RNF20 E3 ubiquitin-protein ligase BRE1A, Homo sapiens [Q5VTR2] (entries 1 to 235 of 705)

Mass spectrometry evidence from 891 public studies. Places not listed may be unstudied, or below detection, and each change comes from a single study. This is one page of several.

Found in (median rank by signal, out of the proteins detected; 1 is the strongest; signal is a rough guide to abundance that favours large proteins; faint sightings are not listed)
BLM cells [#190 of 7700 (1 study)]
SK-MEL-147 cells [#210 of 8000 (1 study)]
embryoid bodies [#220 of 7200 (1 study)]
NCI-H1975 cells [#290 of 7900 (1 study)]
MUTZ-3 cells [#230 of 4200 (1 study)]
LN-229 cells [#240 of 2900 (1 study)]
MEL202 R625G-DEG cells [#420 of 7900 (1 study)]
1BR3-hTERT cells [#410 of 7400 (1 study)]
OCI-Ly1 cells [#520 of 7900 (1 study)]
TEX cells [#500 of 6800 (1 study)]
KBM-7 cells [#560 of 7500 (1 study)]
RC-K8 cells [#610 of 7800 (1 study)]
LM2 cells [#640 of 7400 (1 study)]
KYSE-270 cells [#700 of 8300 (1 study)]
HaCaT cells (Homo sapiens with Human alphaherpesvirus 1) [#600 of 5800 (1 study)]
stem cell-derived cerebral organoids [#610 of 5600 (1 study)]
TIG-3 cells [#700 of 6700 (1 study)]
1321N1 cells [#900 of 11000 (1 study)]
fibroblasts (Homo sapiens with Human betaherpesvirus 5) [#740 of 6900 (1 study)]
NALM-6 cells [#820 of 8100 (1 study)]
K029A cells [#750 of 6600 (1 study)]
naive pluripotent stem cells [#620 of 4300 (1 study)]
T-ALL cells [#820 of 7500 (1 study)]
BT-549 cells [#820 of 7000 (3 studies, 790 to 960)]
VL-17A cells [#780 of 6100 (1 study)]
A549 cells (Homo sapiens with Simian adenovirus Y25 with Severe acute respiratory syndrome coronavirus 2) [#810 of 6400 (1 study)]
mammary xenograft tumor (Homo sapiens with Mus musculus) [#920 of 8100 (1 study)]
metastatic pancreatic ductal adenocarcinoma tumor [#860 of 7000 (1 study)]
iPSC-derived neuronal cells [#900 of 7600 (1 study)]
mammary epithelial and breast cancer cell lines [#670 of 4300 (1 study)]
AC16 cells (Homo sapiens with Severe acute respiratory syndrome coronavirus 2) [#700 of 4400 (1 study)]
fibroblasts (Homo sapiens with Murine respirovirus) [#910 of 7300 (1 study)]
iPSC-derived neural cells [#970 of 8300 (1 study)]
Ishikawa cells [#880 of 6800 (1 study)]
GSC456 glioblastoma stem cells [#900 of 7000 (1 study)]
SNU-C5 cells (Homo sapiens with Escherichia coli) [#1100 of 9100 (1 study)]
SNU-C5 cells [#990 of 8000 (1 study)]
ovarian clear cell carcinoma cells [#870 of 6100 (1 study)]
cancer cell lines [#940 of 6900 (2 studies, 720 to 1200)]
HFFF-TERT fibroblasts (Homo sapiens with Human betaherpesvirus 5) [#950 of 7000 (2 studies, 680 to 1200)]
CHME3 cells [#710 of 3800 (1 study)]
cervical squamous cell carcinoma cells [#920 of 6300 (1 study)]
Burkitt lymphoma tumor [#810 of 4900 (1 study)]
COR-L24 cells [#1100 of 8500 (1 study)]
osteosarcoma cells [#990 of 7100 (1 study)]
giant cell tumor of bone cells [#1000 of 7000 (1 study)]
MD55A3 cells [#1100 of 7700 (1 study)]
pelvis bone marrow [#920 of 5500 (1 study)]
foreskin fibroblasts [#1100 of 7200 (1 study)]
HPAC cells [#1000 of 6100 (1 study)]
HLE-B3 cells [#880 of 4600 (1 study)]
NCI-H1568 cells [#1100 of 7200 (1 study)]
SU.86.86 cells [#1200 of 7900 (1 study)]
Merkel cell carcinoma xenograft tumor (Homo sapiens with Mus musculus) [#1400 of 11000 (1 study)]
SK-MEL-28 cells [#1400 of 11000 (1 study)]
cultured breast cell line [#1100 of 6900 (1 study)]
LNCaP AI cells [#1100 of 6700 (1 study)]
A549 cells (Homo sapiens with Human adenovirus C serotype 5) [#1000 of 5600 (1 study)]
CD34+ hematopoietic stem/progenitor cells [#1100 of 7000 (1 study)]
renal proximal tubular epithelial cells (Homo sapiens with BK polyomavirus) [#1200 of 7500 (1 study)]
vertebra bone marrow [#1000 of 5400 (1 study)]
urothelial cells (Homo sapiens with BK polyomavirus) [#1200 of 7500 (1 study)]
urothelial cells [#1200 of 7500 (1 study)]
TT cells [#1300 of 8100 (1 study)]
A549-hACE2 cells [#1200 of 6700 (1 study)]
renal proximal tubular epithelial cells [#1200 of 7500 (1 study)]
LS180 cells [#1500 of 11000 (1 study)]
A549-hACE2 cells (Homo sapiens with Severe acute respiratory syndrome coronavirus 2) [#1200 of 6700 (1 study)]
T2 cells [#1000 of 4700 (1 study)]
MCF7 and T47D cells [#1300 of 7400 (1 study)]
UT-7 cells [#1100 of 5900 (1 study)]
SW480 and SW620 cells [#920 of 3700 (1 study)]
RS4;11 cells [#1200 of 5800 (1 study)]
MOLT-4 cells [#1200 of 5600 (2 studies, 750 to 1600)]
HBLAK cells [#760 of 2400 (1 study)]
NCI-H929 cells [#1400 of 8500 (1 study)]
NT2-D1 cells [#1100 of 4800 (1 study)]
Ewing sarcoma xenograft tumors (Homo sapiens with Mus musculus) [#1200 of 5600 (1 study)]
OVCAR-8 cells [#1300 of 6300 (2 studies, 710 to 1800)]
JeKo-1 cells [#1200 of 5500 (1 study)]
HFFF-TERT fibroblasts (Homo sapiens with Vaccinia virus) [#1300 of 6900 (2 studies, 950 to 1700)]
293T cells (Homo sapiens with Severe acute respiratory syndrome coronavirus 2) [#1400 of 7600 (1 study)]
JJN-3 cells [#1500 of 8400 (1 study)]
Flp-In T-REx 293 cells [#1500 of 8300 (1 study)]
SK-N-SH cells (Homo sapiens with Severe acute respiratory syndrome coronavirus 2) [#1100 of 4600 (1 study)]
HFFF-TERT fibroblasts [#1400 of 6900 (2 studies, 930 to 1800)]
ML-2 cells [#1300 of 5800 (1 study)]
HAP1 cells [#1400 of 7100 (11 studies, middle half 880 to 2700)]
SD-1 cells [#1300 of 5700 (1 study)]
SNU-423 cells [#1400 of 6600 (1 study)]
C-28/I2 cells [#1000 of 3800 (1 study)]
bone marrow mesenchymal stem cells [#1400 of 7100 (1 study)]
luminal progenitor cells [#1300 of 5800 (1 study)]
A549 cells (Homo sapiens with Influenza A virus) [#1400 of 7100 (4 studies, 450 to 1900)]
HUVEC-CS cells [#1300 of 5900 (1 study)]
451Lu cells [#1100 of 4000 (1 study)]
A549 cells (Homo sapiens with Severe acute respiratory syndrome coronavirus 2) [#1200 of 4500 (3 studies, 1100 to 2100)]
GP2d cells [#1400 of 6200 (1 study)]
HT-1080 cells [#1400 of 6200 (4 studies, 900 to 2200)]
RKO cells [#1300 of 5600 (8 studies, middle half 1100 to 1700)]
Hep3B2.1-7 cells [#1400 of 6600 (1 study)]
iPSC-derived retinal pigment epithelium [#1500 of 7600 (1 study)]
MDA-MB-435 cells [#800 of 2000 (1 study)]
fibroblasts (Homo sapiens with human cytomegalovirus) [#1500 of 6600 (1 study)]
Huh7 cells (Homo sapiens with MERS coronavirus) [#1500 of 6900 (1 study)]
HCCLM3 cells [#1400 of 5800 (1 study)]
THP-1 macrophages (Homo sapiens with Vaccinia virus) [#1500 of 7200 (1 study)]
cultured cancer cells [#1700 of 8300 (1 study)]
kidney tubular epithelial cells [#1700 of 9200 (1 study)]
embryonic stem cells [#1500 of 7200 (5 studies, 590 to 3300)]
PLB-985 cells [#1400 of 5900 (1 study)]
U1 cells (Homo sapiens with Human immunodeficiency virus 1) [#1500 of 6400 (1 study)]
fibroblasts [#1600 of 7300 (3 studies, 920 to 2500)]
A431 cells [#1600 of 8000 (2 studies, 430 to 2900)]
MM.1S cells [#1400 of 5900 (7 studies, 750 to 3100)]
HFFF2 cells (Homo sapiens with Human betaherpesvirus 5) [#1500 of 6800 (1 study)]
HK-2 cells (Homo sapiens with Severe acute respiratory syndrome coronavirus 2) [#1200 of 4300 (1 study)]
tumor pericytes [#1400 of 5600 (1 study)]
KG-1a cells [#1500 of 6000 (1 study)]
KMS-34 cells [#1300 of 4700 (1 study)]
T-REx-293 cells [#1600 of 7100 (2 studies, 1400 to 1800)]
LS1034 cells [#1700 of 7900 (1 study)]
Hs 578T cells [#1400 of 5600 (2 studies, 590 to 2300)]
iPSC-derived cardiac cells [#1600 of 6800 (1 study)]
WaGa cells (Homo sapiens with Merkel cell polyomavirus) [#1200 of 4200 (1 study)]
Ewing sarcoma cells [#1600 of 7300 (1 study)]
OCI-AML5 cells [#1500 of 5900 (1 study)]
high-grade glioma [#1300 of 4600 (1 study)]
SW620 cells [#1600 of 6700 (4 studies, 690 to 2700)]
Huh7 cells (Homo sapiens with Severe acute respiratory syndrome coronavirus 2) [#1500 of 5900 (2 studies, 1200 to 1800)]
T24 cells [#1500 of 5700 (3 studies, 1000 to 2700)]
SIG-M5 cells [#1500 of 5800 (1 study)]
A549-ACE2 cells [#1500 of 5700 (3 studies, 820 to 2800)]
SK-N-BE(2) cells (Homo sapiens with Human alphaherpesvirus 3) [#1500 of 5600 (1 study)]
glioma stem cells [#1600 of 7000 (3 studies, 1200 to 2500)]
HL-60 cells [#1500 of 5500 (4 studies, 910 to 1900)]
A375R cells [#1500 of 5600 (1 study)]
A549-ACE2 cells (Homo sapiens with Severe acute respiratory syndrome coronavirus 2) [#1500 of 5700 (3 studies, 990 to 2900)]
PL-21 cells [#1500 of 5700 (1 study)]
neural stem cells [#1800 of 8400 (2 studies, 1700 to 2000)]
tumor [#1600 of 6200 (1 study)]
U937 cells [#1500 of 5400 (6 studies, 1200 to 1600)]
HaCaT cells [#1500 of 5800 (5 studies, 350 to 2700)]
HEL92.1.7 cells [#1500 of 5800 (1 study)]
PeTa cells [#1200 of 3700 (1 study)]
EOL-1 cells [#1500 of 5900 (1 study)]
NLF cells [#1200 of 3600 (1 study)]
22Rv1 cells [#1500 of 5100 (8 studies, middle half 1400 to 2300)]
KG-1 cells [#1600 of 6000 (1 study)]
MM6 cells [#1600 of 5900 (1 study)]
MO3.13 cells [#920 of 2000 (1 study)]
osteoblasts [#1700 of 7100 (1 study)]
OECM-1 cells [#1700 of 6700 (1 study)]
SW1990 cells [#1700 of 7000 (1 study)]
OMM2.3 cells [#1200 of 3300 (1 study)]
HCT116 cells [#1500 of 5400 (32 studies, middle half 1200 to 2200)]
OCI-AML3 cells [#1400 of 4300 (3 studies, 1300 to 2100)]
lymphoma cell lines [#2000 of 9100 (1 study)]
SH-SY5Y cells [#1800 of 7300 (14 studies, middle half 1200 to 2600)]
MDA-MB-468 cells [#1700 of 6200 (4 studies, 1000 to 2300)]
GAMG cells [#1800 of 7000 (2 studies, 1700 to 1900)]
Jurkat cells [#1700 of 6200 (17 studies, middle half 960 to 2200)]
induced neurons [#1900 of 7600 (3 studies, 1400 to 3000)]
T47D cells [#1500 of 5200 (6 studies, 890 to 2400)]
KM12 cells [#1600 of 5500 (2 studies, 1400 to 1700)]
skeletal muscle fibers [#1200 of 3200 (1 study)]
OCI cells [#1100 of 2900 (1 study)]
ME-1 cells [#1600 of 5800 (1 study)]
skull bone marrow [#1400 of 4300 (1 study)]
bone marrow plasma cells [#1700 of 5900 (1 study)]
bone marrow stromal stem cells [#1300 of 3700 (1 study)]
lentoid bodies [#2000 of 8700 (1 study)]
KARPAS-45 cells [#1300 of 3400 (1 study)]
LNCaP cells [#1700 of 6300 (5 studies, 1500 to 3500)]
Caco-2 cells [#1600 of 5200 (5 studies, 720 to 3500)]
SaOS-2 cells [#1600 of 5400 (2 studies, 1100 to 2100)]
iPSC-derived cardiomyocyte differentiation culture [#1500 of 4400 (1 study)]
BT-20 cells [#1700 of 6000 (2 studies, 820 to 2600)]
heart left ventricle [#1600 of 5500 (3 studies, 710 to 3600)]
Mono-Mac-6 cells [#1700 of 6000 (1 study)]
NB1 cells [#2000 of 8300 (2 studies, 980 to 3100)]
NB4 cells [#1700 of 6000 (1 study)]
A375 cells [#1700 of 6000 (12 studies, middle half 1300 to 2300)]
HEK293T cells [#1700 of 5600 (39 studies, middle half 1100 to 2100)]
ALL-SIL cells [#1300 of 3300 (1 study)]
HEK293 cells [#1800 of 6100 (43 studies, middle half 1400 to 2600)]
H9 embryonic stem cells [#1500 of 4600 (1 study)]
U-87 MG cells [#2000 of 7900 (2 studies, 1800 to 2200)]
MDA-MB-231 cells [#1700 of 5300 (26 studies, middle half 1100 to 2300)]
medulloblastoma tumor [#2100 of 8300 (1 study)]
CCRF-CEM cells [#1400 of 3600 (1 study)]
A549 cells [#1900 of 6500 (21 studies, middle half 1000 to 2500)]
SKOV3-IP1 cells [#1800 of 6300 (1 study)]
differentiated neural progenitor cells [#1800 of 5900 (1 study)]
HSB-2 cells [#1300 of 3300 (1 study)]
hTERT RPE-1 cells [#2000 of 7100 (3 studies, 930 to 3200)]
Kasumi-1 cells [#1600 of 4500 (3 studies, 880 to 2200)]
HT-29 cells [#2000 of 7500 (5 studies, 460 to 3500)]
ERα-CALUX cells [#1600 of 4700 (1 study)]
MOLT-16 cells [#1400 of 3400 (1 study)]
U2OS cells [#1800 of 5900 (16 studies, middle half 1500 to 2200)]
stem cell-derived islets [#1600 of 4700 (1 study)]
Huh1 cells [#1800 of 5900 (2 studies, 670 to 2900)]
MRC-5 cells (Homo sapiens with Simian adenovirus Y25 with Severe acute respiratory syndrome coronavirus 2) [#1800 of 5900 (1 study)]
N/TERT-1 keratinocytes [#2000 of 6900 (1 study)]
NBL-S cells [#1500 of 3900 (1 study)]
pancreatic neuroendocrine neoplasm [#2000 of 7000 (1 study)]
induced pluripotent stem cells [#2000 of 7300 (17 studies, middle half 1400 to 2200)]
prostate cancer cells [#2000 of 7100 (3 studies, 280 to 2400)]
MKL-1 cells (Homo sapiens with Merkel cell polyomavirus) [#1500 of 3900 (1 study)]
Patu-T cells [#1300 of 2800 (1 study)]
neural progenitor cells [#2100 of 7300 (3 studies, 2000 to 2600)]
neurons [#1800 of 5800 (1 study)]
H441 cells [#2100 of 7600 (3 studies, 1600 to 2500)]
293T cells [#1800 of 5400 (2 studies, 1400 to 2100)]
Caco-2 cells (Homo sapiens with Severe acute respiratory syndrome coronavirus 2) [#1700 of 5100 (4 studies, 590 to 2400)]
RT-112 cells [#1200 of 2600 (1 study)]
Huh7 cells (Homo sapiens with SARS coronavirus) [#2000 of 6500 (1 study)]
WM239A cells [#2100 of 7200 (1 study)]
mesangial cells [#2000 of 6800 (1 study)]
lung [#2300 of 8800 (3 studies, 2100 to 2900)]
Ramos cells [#2000 of 6600 (3 studies, 1200 to 2000)]
LOUCY cells [#1500 of 3600 (1 study)]
MFM223 and MDA-MB-231 cells [#2100 of 6900 (1 study)]
SKM-1 cells [#1900 of 6000 (1 study)]
SET-2 cells [#1900 of 5900 (1 study)]
iPSC-derived cortical neurons [#1800 of 5500 (2 studies, 1500 to 2100)]
OCI-AML2 cells [#1800 of 5200 (2 studies, 1500 to 2100)]
A-498 cells [#1800 of 5300 (2 studies)]
glioblastoma cells [#2300 of 8700 (2 studies, 950 to 3700)]
EA.hy926 cells [#2200 of 7900 (2 studies, 2000 to 2400)]
LUHMES cells [#1700 of 4700 (2 studies, 1200 to 2300)]
double-positive cells [#1900 of 5800 (1 study)]
KM12L4a cells [#1900 of 5600 (1 study)]
QBI-293 cells [#2100 of 7000 (1 study)]